**Marchf10 – RING-type E3 ubiquitin transferase, Mus musculus [E9PX79]**

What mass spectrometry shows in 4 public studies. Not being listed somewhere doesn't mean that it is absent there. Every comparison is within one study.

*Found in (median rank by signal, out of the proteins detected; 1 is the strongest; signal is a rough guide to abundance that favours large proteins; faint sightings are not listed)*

Pfa1 cells	no. 1100 of 4100 (1 study)
sperm	no. 2400 of 4600 (2 studies, 2300 to 2500)
cortex	no. 4400 of 6700 (1 study)
hippocampus	no. 4600 of 6800 (1 study)